**rpn-6 (26S proteasome non-ATPase regulatory subunit 11), Neurospora crassa**

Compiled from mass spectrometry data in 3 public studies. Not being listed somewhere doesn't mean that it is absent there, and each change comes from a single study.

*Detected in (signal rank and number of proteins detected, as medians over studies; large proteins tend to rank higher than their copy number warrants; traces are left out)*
mycelium | no. 450 of 3600 (1 study)
conidia | no. 470 of 3600 (1 study)
cultured cells | no. 570 of 3200 (2 studies, 540 to 600)